LD29542p (Rbsn-5) in Drosophila melanogaster [Q9VLS5]

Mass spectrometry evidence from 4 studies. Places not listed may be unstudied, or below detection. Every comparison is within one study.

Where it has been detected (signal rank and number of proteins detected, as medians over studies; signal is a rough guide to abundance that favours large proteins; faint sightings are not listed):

  S2R+ cells  no. 2200 of 4200 (1 study)
  prepupa  no. 3800 of 6900 (1 study)
  head  no. 3500 of 5800 (2 studies)